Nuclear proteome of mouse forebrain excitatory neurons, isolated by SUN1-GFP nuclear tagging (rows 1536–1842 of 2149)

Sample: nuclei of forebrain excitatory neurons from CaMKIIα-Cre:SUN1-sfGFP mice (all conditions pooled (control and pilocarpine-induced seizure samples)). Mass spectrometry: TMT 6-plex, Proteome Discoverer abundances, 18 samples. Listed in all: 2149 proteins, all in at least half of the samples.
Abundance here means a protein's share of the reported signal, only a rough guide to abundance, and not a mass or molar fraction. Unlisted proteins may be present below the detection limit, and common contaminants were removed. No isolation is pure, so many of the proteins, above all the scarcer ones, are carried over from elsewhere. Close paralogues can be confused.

Rpf1 [Q7TND5]: 46 ppm, annotated in: nucleus and nucleolus; Med19 [Q8C1S0]: 45 ppm, annotated in: nucleus; Eif3i [Q3T9Y8]: 45 ppm; Rps19bp1 [Q8C6B9]: 45 ppm, annotated in: nucleus and nucleolus; Prr36 [E9PV26]: 45 ppm; Pop1 [Q8K205]: 45 ppm; Metap1 [Q8BP48]: 45 ppm, annotated in: cytoplasm; Arhgap26 [Q6ZQ82]: 45 ppm, annotated in: cell junction and focal adhesion; Cetn2 [Q9R1K9]: 45 ppm, annotated in: cytoplasm and cytoskeleton; Kif5b [Q61768]: 45 ppm, annotated in: cytoplasm and cytoskeleton; 6330408A02Rik [A0A0R4J1C4]: 44 ppm; Polr1e [Q8K202]: 44 ppm, annotated in: nucleus and nucleolus; Cbx6 [Q9DBY5]: 44 ppm, annotated in: nucleus and chromosome; Anapc4 [Q91W96]: 44 ppm, annotated in: nucleus; Znf593 [Q9DB42]: 44 ppm, annotated in: nucleus and nucleolus; Cspg5 [Q71M36]: 44 ppm, annotated in: cell membrane and synaptic cell membrane; Snip1 [Q8BIZ6]: 44 ppm, annotated in: nucleus; Ank3 [W6PPR4]: 44 ppm; Tmx4 [Q8C0L0]: 44 ppm, annotated in: nucleus and endoplasmic reticulum; Rfx3 [P48381]: 44 ppm, annotated in: nucleus; Nrxn1 [Q9CS84]: 43 ppm, annotated in: presynaptic cell membrane; Polr1a [O35134]: 43 ppm, annotated in: nucleus and nucleolus; Mmtag2 [Q99LX5]: 43 ppm; Jade1 [Q6ZPI0]: 43 ppm, annotated in: nucleus and chromosome; Sap30 [O88574]: 42 ppm, annotated in: nucleus; Hsph1 [Q61699]: 42 ppm, annotated in: cytoplasm and nucleus; Polr2k [Q8BFX0]: 42 ppm; Med7 [Q9CZB6]: 42 ppm, annotated in: nucleus; Exosc2 [Q8VBV3]: 42 ppm, annotated in: cytoplasm and nucleus.
Pigt [Q3U5R2]: 42 ppm; Tpi1 [P17751]: 41 ppm, annotated in: cytoplasm; Rbm3 [Q8BG13]: 41 ppm; Rpn2 [Q3U505]: 41 ppm; Zfp711 [F8WGY3]: 41 ppm; Coro2b [Q8BH44]: 41 ppm, annotated in: cytoplasm and cytoskeleton; Gpatch1 [Q9DBM1]: 41 ppm; Hmbox1 [H3BKF8]: 41 ppm; Nom1 [Q3UFM5]: 41 ppm, annotated in: nucleus and nucleolus; Wrap53 [Q8VC51]: 41 ppm, annotated in: nucleus and cajal body; Ccsap [Q8QZT2]: 41 ppm, annotated in: cytoplasm and cytoskeleton; Map7d1 [A2AJI0]: 41 ppm, annotated in: cytoplasm and cytoskeleton; Exosc7 [Q7TMX6]: 40 ppm; Srpk1 [O70551]: 40 ppm, annotated in: cytoplasm and nucleus; Nosip [Q9D6T0]: 40 ppm, annotated in: cytoplasm and nucleus; Hmgb1 [P63158]: 40 ppm, annotated in: nucleus and cytoplasm; Cpsf6 [H3BJW3]: 39 ppm; Rc3h2 [P0C090]: 39 ppm, annotated in: cytoplasm and p-body; Ino80c [Q8BHA0]: 39 ppm, annotated in: nucleus; Prmt8 [Q6PAK3]: 39 ppm, annotated in: cell membrane; Znf276 [Q8CE64]: 39 ppm, annotated in: nucleus and chromosome; Tfpt [Q9CRJ8]: 39 ppm; Vezf1 [Q5SXC4]: 39 ppm; Stt3b [A0A0R4J0D3]: 39 ppm; Nle1 [Q3URT5]: 39 ppm; Usp22 [Q5DU02]: 39 ppm, annotated in: nucleus and cytoplasm; Dbn1 [Q9QXS6]: 39 ppm, annotated in: cytoplasm and cell projection; Brsk1 [Q5RJI5]: 38 ppm, annotated in: cytoplasm and nucleus; Mrps7 [Q80X85]: 38 ppm, annotated in: mitochondrion.
Zbtb20 [Q8K0L9]: 38 ppm, annotated in: nucleus; Gatad1 [Q920S3]: 38 ppm, annotated in: nucleus; Polb [Q8K409]: 38 ppm, found in 12 of 18, annotated in: nucleus and cytoplasm; Srbd1 [Q497V5]: 38 ppm; Zbtb17 [A6H6B9]: 38 ppm; Taf8 [Q9EQH4]: 38 ppm, annotated in: nucleus and cytoplasm; Med10 [Q9CXU0]: 38 ppm, annotated in: nucleus; Atf7ip [Q7TT18]: 38 ppm, found in 12 of 18, annotated in: nucleus; mKIAA0617 [Q6ZQ84]: 38 ppm; Rc3h1 [Q3UT88]: 38 ppm; Phc1 [Q64028]: 38 ppm, annotated in: nucleus; Smad4 [P97471]: 38 ppm, annotated in: cytoplasm and nucleus; Dnajc9 [Q91WN1]: 38 ppm, annotated in: nucleus and cytoplasm; Q9D937 (Uncharacterized protein C11orf98 homolog): 37 ppm; Tfcp2 [Q9ERA0]: 37 ppm, annotated in: nucleus; Leng8 [D3YWS8]: 37 ppm; Edf1 [Q9JMG1]: 37 ppm, annotated in: cytoplasm and nucleus; Crebrf [Q8CDG5]: 37 ppm, annotated in: nucleus; Atxn1 [J3QPR1]: 37 ppm; Exosc8 [Q571G2]: 37 ppm; Grn [Q3TW77]: 37 ppm; Snap25 [P60879]: 37 ppm, annotated in: cytoplasm and perinuclear region; Zc2hc1a [Q8BJH1]: 37 ppm; Tada2a [Q8CHV6]: 37 ppm, annotated in: nucleus and chromosome; Anks1b [Q8BIZ1]: 37 ppm, annotated in: cytoplasm and nucleus; Etl4 [E9QAU4]: 36 ppm; Pclo [Q9QYX7]: 36 ppm, annotated in: presynaptic active zone; Rnf113a2 [Q9D7A3]: 36 ppm, found in 12 of 18; Dclk2 [Q6PGN3]: 36 ppm, annotated in: cytoplasm and cytoskeleton.
Pnma1 [Q8C1C8]: 36 ppm, annotated in: nucleus and nucleolus; Zc3h3 [Q8CHP0]: 36 ppm, annotated in: nucleus; Nelfe [P19426]: 36 ppm, annotated in: nucleus and chromosome; Mettl16 [Q5SW15]: 36 ppm; Nckap1 [A2AS98]: 36 ppm; Osbpl8 [B9EJ86]: 36 ppm, annotated in: endoplasmic reticulum and nucleus; Sept5 [B7ZNM7]: 36 ppm; Otud3 [B1AZ99]: 36 ppm, annotated in: cytoplasm and nucleus; Phf1 [Q9Z1B8]: 35 ppm, annotated in: nucleus and cytoplasm; Rbpj [P31266]: 35 ppm, annotated in: nucleus and cytoplasm; Tusc3 [Q8BTV1]: 35 ppm, annotated in: endoplasmic reticulum; Ncam1 [P13595]: 35 ppm, annotated in: cell membrane; Rps27l [Q6ZWY3]: 35 ppm; Kctd18 [E0CZ26]: 35 ppm; Eif2s1 [Q6ZWX6]: 35 ppm, annotated in: cytoplasm and stress granule; Ddx6 [P54823]: 35 ppm, annotated in: cytoplasm and p-body; Upf3b [Q3ULL6]: 35 ppm; Atxn2 [F6U2C2]: 35 ppm; Ccnh [Q61458]: 34 ppm, annotated in: nucleus; C2cd4c [Q5HZI2]: 34 ppm; Srp9 [P49962]: 34 ppm, annotated in: cytoplasm; Tmod2 [Q9JKK7]: 34 ppm, annotated in: cytoplasm and cytoskeleton; Tppp [Q7TQD2]: 34 ppm, annotated in: Golgi and cytoplasm; Atxn7l1 [F7C0E4]: 34 ppm; Cyc1 [Q9D0M3]: 34 ppm, annotated in: mitochondrion; Nup210 [Q9QY81]: 34 ppm, annotated in: nucleus and nuclear pore complex; Wbp4 [Q3TWW5]: 34 ppm; Setdb2-Phf11-1 [B4XVP7]: 34 ppm; Znf513 [Q6PD29]: 34 ppm, annotated in: nucleus.
Zscan26 [Q5RJ54]: 34 ppm, found in 12 of 18, annotated in: nucleus; Spcs2 [A0A140LHG8]: 33 ppm; USF1 [O09135]: 33 ppm; Porcn [Q9JJJ7]: 33 ppm, annotated in: endoplasmic reticulum; Rplp1 [P47955]: 33 ppm; Ccdc137 [Q8R0K4]: 33 ppm, annotated in: chromosome; Anapc5 [Q8BTZ4]: 33 ppm, annotated in: nucleus and cytoplasm; Clk3 [O35492]: 33 ppm, annotated in: nucleus and cytoplasm; Pitpnm2 [Q6ZPQ6]: 33 ppm, annotated in: endomembrane system and cytoplasm; Kdm3b [Q6ZPY7]: 32 ppm, annotated in: nucleus; Znf260 [Q62513]: 32 ppm, annotated in: nucleus; Bcap31 [Q3U9U5]: 32 ppm; Mtcl3 [Q6NZL0]: 32 ppm, annotated in: membrane; Pigs [Q3U643]: 32 ppm; Myl6 [Q60605]: 32 ppm; Tfb1m [Q8JZM0]: 32 ppm, annotated in: mitochondrion; Elob [P62869]: 32 ppm, annotated in: nucleus; Them6 [Q80ZW2]: 32 ppm, annotated in: secreted; Wdr89 [Q9D0R9]: 31 ppm; Topors [Q80Z37]: 31 ppm, annotated in: nucleus and pml body; Eif3b [Q8CIJ3]: 31 ppm; Alb [P07724]: 31 ppm, annotated in: secreted; Rpp30 [O88796]: 31 ppm, annotated in: nucleus and nucleolus; Ikzf4 [Q8C208]: 31 ppm, annotated in: nucleus; Nsmce4a [G3XA30]: 31 ppm; Dars [Q3TF87]: 31 ppm; Rb1 [P13405]: 31 ppm, annotated in: nucleus and cytoplasm; Pomgnt2 [Q8BW41]: 31 ppm, annotated in: endoplasmic reticulum; Fga [E9PV24]: 31 ppm, annotated in: secreted.
Sept7 [E9Q1G8]: 30 ppm; Slc25a18 [Q9DB41]: 30 ppm, annotated in: mitochondrion; Homez [Q80W88]: 30 ppm, found in 12 of 18, annotated in: nucleus; Cdk13 [Q69ZA1]: 30 ppm, annotated in: nucleus; Zmat5 [Q9CQR5]: 30 ppm, annotated in: nucleus; Yju2 [Q9D6J3]: 30 ppm, annotated in: nucleus; Eif3d [O70194]: 30 ppm, annotated in: cytoplasm; Runx1t1 [B1AXH8]: 30 ppm; Gon4l [Q9DB00]: 30 ppm, annotated in: nucleus; Rsl24d1 [E9PY85]: 30 ppm; Gpatch4 [Q3TFK5]: 30 ppm; Atxn7l2 [Q5HZJ2]: 30 ppm; Eif3h [Q3THW7]: 29 ppm; Gria1 [C9K0Y3]: 29 ppm, found in 12 of 18; Setd5 [Q5XJV7]: 29 ppm, annotated in: nucleus and chromosome; Gap43 [P06837]: 29 ppm, annotated in: cell membrane and cell projection; Myh11 [Q69ZX3]: 29 ppm; Gtf2h5 [Q8K2X8]: 29 ppm, annotated in: nucleus and cytoplasm; Prdm10 [Q3UTQ7]: 29 ppm, annotated in: nucleus; Tbr1 [Q64336]: 29 ppm, annotated in: nucleus; Vdac3 [J3QMG3]: 29 ppm; Zbtb44 [A0A1L1SSL7]: 28 ppm; Rev1 [Q920Q2]: 28 ppm, found in 12 of 18, annotated in: nucleus; Capza2 [P47754]: 28 ppm; Akap8 [Q9DBR0]: 28 ppm, annotated in: nucleus and nucleolus; Mbnl1 [A0A0A6YVV8]: 28 ppm; Trim2 [E9QKC6]: 28 ppm; Emc2 [Q9CRD2]: 28 ppm, annotated in: endoplasmic reticulum; Myh9 [Q8VDD5]: 28 ppm, annotated in: cytoplasm and cytoskeleton.
C1qa [P98086]: 28 ppm, annotated in: secreted and cell surface; Ppm1d [Q3TZJ9]: 28 ppm; Exog [Q8C163]: 28 ppm, annotated in: mitochondrion; Dgki [D3YWQ0]: 28 ppm, annotated in: cell projection and axon; Nsun2 [Q1HFZ0]: 28 ppm, annotated in: nucleus and nucleolus; Vcan [Q62059]: 28 ppm, annotated in: secreted and extracellular space; Mark4 [Q8CIP4]: 28 ppm, annotated in: cytoplasm and cytoskeleton; Jazf1 [Q80ZQ5]: 28 ppm, annotated in: nucleus; Ccnl1 [Q52KE7]: 28 ppm, annotated in: nucleus and nucleoplasm; Lin52 [Q8CD94]: 28 ppm; Plat [P11214]: 28 ppm, annotated in: secreted and extracellular space; Nelfcd [Q922L6]: 27 ppm, annotated in: nucleus; Polr1c [A1L3C2]: 27 ppm; Gnl3l [Q6PGG6]: 27 ppm, annotated in: nucleus and nucleolus; Kmt2c [F8WI37]: 27 ppm, found in 12 of 18; Ppp1r9b [Q6R891]: 27 ppm, annotated in: cytoplasm and cytoskeleton; Mtrfr [Q80VP5]: 27 ppm, annotated in: mitochondrion; Prdx1 [P35700]: 27 ppm, annotated in: cytoplasm; Med9 [Q8VCS6]: 27 ppm, annotated in: nucleus; Nr2c2 [G3X9W4]: 27 ppm; Fbxo38 [Q8BMI0]: 26 ppm, annotated in: cytoplasm and cytosol; Ccdc177 [Q3UHB8]: 26 ppm; Bag1 [A0A1L1SRT0]: 26 ppm; Cdk7 [Q03147]: 26 ppm, annotated in: nucleus and cytoplasm; Nrf1 [Q8C4C0]: 26 ppm; Eif5b [Q05D44]: 26 ppm, annotated in: cytoplasm; Fam169a [Q5XG69]: 26 ppm, annotated in: nucleus; E2f3 [O35261]: 26 ppm, annotated in: nucleus; Tma16 [Q9CR02]: 26 ppm, found in 12 of 18, annotated in: nucleus.
Myh14 [Q6URW6]: 26 ppm; Ep300 [B2RWS6]: 26 ppm, annotated in: cytoplasm and nucleus; Cep170b [Q80U49]: 25 ppm, annotated in: cytoplasm and cytoskeleton; Bag5 [Q8CI32]: 25 ppm; E2f4 [Q8R0K9]: 25 ppm, annotated in: nucleus; Ice2 [Q3UZ18]: 25 ppm, found in 12 of 18, annotated in: nucleus; Emc8 [O70378]: 25 ppm, found in 12 of 18, annotated in: endoplasmic reticulum; Yaf2 [Q99LW6]: 25 ppm, annotated in: nucleus; Rnf20 [Q5DTM8]: 25 ppm, annotated in: nucleus; Ndufa4 [Q62425]: 25 ppm, annotated in: mitochondrion; Aldoa [A6ZI44]: 25 ppm; Rps15 [P62843]: 25 ppm, annotated in: cytoplasm; Aaas [Q8R3F7]: 25 ppm; Fkbp8 [O35465]: 25 ppm, annotated in: mitochondrion; Wfs1 [P56695]: 24 ppm, annotated in: endoplasmic reticulum and cytoplasmic vesicle; Exoc1 [Q6P1Y9]: 24 ppm; Nsrp1 [Q5NCR9]: 24 ppm, annotated in: nucleus; Yy1 [Q00899]: 24 ppm, found in 12 of 18, annotated in: nucleus and cytoplasm; Itpr1 [P11881]: 24 ppm, annotated in: endoplasmic reticulum and cytoplasmic vesicle; Vcp [Q01853]: 24 ppm, annotated in: cytoplasm and cytosol; Daxx [Q3UIV3]: 24 ppm; Taf2 [B9EJX5]: 24 ppm; Morc2a [Q69ZX6]: 24 ppm, annotated in: nucleus and cytoplasm; Samm50 [Q8BGH2]: 23 ppm, annotated in: mitochondrion and cytoplasm; Uchl5 [Q9WUP7]: 23 ppm, annotated in: cytoplasm and nucleus; Sfxn3 [Q91V61]: 23 ppm, annotated in: mitochondrion; Srpk2 [A0A0R4J124]: 23 ppm; Zbtb33 [Q8BN78]: 23 ppm, annotated in: nucleus; Dgcr6 [D3YUN0]: 23 ppm, found in 12 of 18.
Basp1 [Q91XV3]: 23 ppm, annotated in: cell membrane and cell projection; Fosl2 [P47930]: 23 ppm, annotated in: nucleus; Usp36 [B1AQJ2]: 23 ppm, annotated in: nucleus and nucleolus; Tshz2 [Q68FE9]: 23 ppm, found in 12 of 18, annotated in: nucleus; Tdrd3 [Q91W18]: 23 ppm, annotated in: cytoplasm and nucleus; Sec62 [Q8BU14]: 23 ppm, annotated in: endoplasmic reticulum; Usf2 [Q64705]: 22 ppm, annotated in: nucleus; Wdr83 [Q9DAJ4]: 22 ppm, annotated in: cytoplasm and lysosome; Wdr47 [Q8CGF6]: 22 ppm, found in 12 of 18, annotated in: cytoplasm and cytoskeleton; Drg1 [P32233]: 22 ppm, annotated in: nucleus and cytoplasm; Brk1 [Q91VR8]: 22 ppm, found in 12 of 18, annotated in: cytoplasm and cytoskeleton; Atp6v1a [P50516]: 22 ppm, annotated in: cytoplasm and cytosol; Syt7 [Q9R0N7]: 22 ppm, annotated in: cell membrane and presynaptic cell membrane; Serpine2 [Q07235]: 22 ppm, annotated in: secreted and extracellular space; 2410002F23Rik [Q3T9M2]: 22 ppm; Dhx35 [A2ACQ1]: 22 ppm; Zfp777 [B9EKF4]: 22 ppm, found in 12 of 18; Exosc9 [Q9JHI7]: 22 ppm, annotated in: cytoplasm and nucleus; Sec61a1 [P61620]: 21 ppm, found in 12 of 18, annotated in: endoplasmic reticulum; Dhrs7b [Q99J47]: 21 ppm, annotated in: endoplasmic reticulum; Cdk5 [P49615]: 21 ppm, annotated in: nucleus and cytoplasm; Mllt6 [B1AR10]: 21 ppm; Hook3 [Q5BKS5]: 21 ppm; Ttc3 [G5E8T2]: 21 ppm; Morf4l2 [Q3TXN7]: 21 ppm, found in 12 of 18; Uty [G3X9F2]: 21 ppm; Nudt16l1 [Q8VHN8]: 21 ppm, annotated in: nucleus; Mapk1 [P63085]: 20 ppm, annotated in: cytoplasm and cytoskeleton; Gtpbp1 [O08582]: 20 ppm, annotated in: cytoplasm.
Ccdc124 [Q9D8X2]: 20 ppm, annotated in: cytoplasm and cytoskeleton; Tfdp1 [Q08639]: 20 ppm, annotated in: nucleus and cytoplasm; Mcat [Q8R3F5]: 20 ppm, annotated in: mitochondrion; Zcchc10 [Q9CX48]: 20 ppm; Ccnq [Q8QZR8]: 20 ppm; Pak1ip1 [Q9DCE5]: 20 ppm, annotated in: nucleus and nucleolus; Ndc1 [Q8VCB1]: 20 ppm, annotated in: nucleus and nuclear pore complex; Exosc4 [Q921I9]: 20 ppm, annotated in: cytoplasm and nucleus; Dlg2 [Q91XM9]: 20 ppm, annotated in: cell membrane and postsynaptic density; A0A097PUG4 (Anti-lox-1 15C4 light chain): 20 ppm; Anapc16 [S4R2B6]: 20 ppm; Atp6v1b2 [P62814]: 20 ppm, annotated in: apical cell membrane and melanosome; C1qc [Q02105]: 20 ppm, annotated in: secreted and cell surface; Znf281 [Q99LI5]: 20 ppm, annotated in: nucleus; Zfp580 [A0A140LJI2]: 19 ppm; Pop4 [Q9CR08]: 19 ppm, annotated in: nucleus and nucleolus; Cpeb3 [A0A0R4J102]: 19 ppm; Znf518a [B2RRF6]: 19 ppm, annotated in: nucleus; Trim46 [Q7TNM2]: 19 ppm, annotated in: cell projection and axon; Ppfia2 [Q5DTM9]: 19 ppm; Polr3a [B2RXC6]: 19 ppm; Msantd3 [Q9CR78]: 19 ppm, found in 12 of 18; Snph [Q80U23]: 19 ppm, annotated in: membrane and synapse; Ppfia3 [C7G3P1]: 19 ppm; Cbfa2t3 [B7ZP57]: 19 ppm, found in 12 of 18; Tia1 [P52912]: 19 ppm, found in 12 of 18, annotated in: nucleus and cytoplasm; Cfdp1 [O88271]: 19 ppm, found in 12 of 18, annotated in: chromosome and centromere; Zfp646 [Q6NV66]: 18 ppm, found in 12 of 18; Klhl15 [A2AAX3]: 18 ppm, found in 12 of 18, annotated in: nucleus.
Cbx7 [F8WHN2]: 18 ppm; Gtf2ird1 [Q9JI57]: 18 ppm, annotated in: nucleus; Mier2 [Q3U3N0]: 18 ppm, annotated in: nucleus; Lancl2 [Q9JJK2]: 18 ppm, annotated in: nucleus and cytoplasm; Hsp90ab1 [P11499]: 18 ppm, annotated in: cytoplasm and melanosome; Enpp6 [Q8BGN3]: 18 ppm, annotated in: cell membrane; Utp23 [Q9CX11]: 18 ppm, found in 12 of 18, annotated in: nucleus and nucleolus; Ino80d [Q66JY2]: 17 ppm, annotated in: nucleus; Gabrb3 [F6ZYH6]: 17 ppm; Rtfdc1 [Q3TDK9]: 17 ppm; Acat1 [Q3TQP7]: 17 ppm; Trim39 [Q570Z1]: 17 ppm; Kmt5a [D3YXI6]: 17 ppm; Zgpat [Q8VDM1]: 17 ppm, annotated in: nucleus; Suv39h2 [A0A0R4J074]: 17 ppm; Rybp [Q8CCI5]: 17 ppm, found in 12 of 18, annotated in: nucleus and cytoplasm; Grin2b [G3X9V4]: 17 ppm, found in 12 of 18.